## Bos taurus KRT80 (Keratin, type II cytoskeletal 80)

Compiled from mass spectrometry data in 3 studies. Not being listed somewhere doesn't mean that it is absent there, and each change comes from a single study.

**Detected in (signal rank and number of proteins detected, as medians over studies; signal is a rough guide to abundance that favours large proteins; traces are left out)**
hair	no. 44 of 66 (1 study)
rumen epithelium	no. 440 of 3000 (1 study)
soft palate epithelial cells (Bos taurus with Foot-and-mouth disease virus)	no. 1600 of 2400 (1 study)